== CCS (Copper chaperone for superoxide dismutase, chloroplastic/cytosolic) in Arabidopsis thaliana ==

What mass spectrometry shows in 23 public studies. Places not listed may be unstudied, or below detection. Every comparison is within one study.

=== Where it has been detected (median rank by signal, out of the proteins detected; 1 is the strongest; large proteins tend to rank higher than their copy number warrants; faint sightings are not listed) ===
embryo | no. 940 of 1900 (1 study)
rosette | no. 1900 of 4600 (2 studies, 1200 to 2500)
leaf | no. 1500 of 2900 (4 studies, 1100 to 1800)
shoot | no. 2100 of 4500 (2 studies, 2000 to 2300)
root | no. 3300 of 7800 (2 studies, 3200 to 3400)
seedling | no. 2700 of 5000 (7 studies, 1700 to 3200)
whole plant | no. 2800 of 4600 (2 studies, 2500 to 3000)
seed | no. 4300 of 7800 (1 study)

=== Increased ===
seeds of Arabidopsis thaliana accession Col-0; imbibed (48 h) vs after-ripened seeds, monosomal fraction: 3.5-fold (n=3)
seeds of Arabidopsis thaliana accession Cvi-0; imbibed (48 h) vs after-ripened seeds, monosomal fraction: 3-fold (n=3)
seedlings of Arabidopsis thaliana Col-0; gun1-101 clpc1 double mutant (20 days) vs wild type (11 days): quantified only in gun1 clpc1 double (n=3)
whole seedlings of Arabidopsis thaliana Col-0 grown 3 days in the dark; 24 h white light vs 0 h (etiolated): 3.3-fold (n=3)
whole seedlings of Arabidopsis thaliana Col-0 grown 3 days in the dark; 48 h white light vs 0 h (etiolated): 3.2-fold (n=3)
8-day-old dark-grown seedlings of Arabidopsis thaliana; lon1-1 mutant vs wild type Col-0: 2.1-fold (n=3)

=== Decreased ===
leaves of mature rosette of Arabidopsis thaliana; ciaf1-1 mutant vs wild type Col-0: 1.8-fold (n=2)
roots of 11-day-old Arabidopsis thaliana seedlings; 10 mM KNO3 vs 1 mM KNO3, in anac mutant: 3.9-fold (n=3)
Arabidopsis thaliana Col-0 plants; nitrogen starvation vs control with nitrogen: 2.4-fold (n=4)
Arabidopsis thaliana plants; nitrogen starvation vs control with nitrogen, in atg8 nine-gene mutant: 2.8-fold (n=4)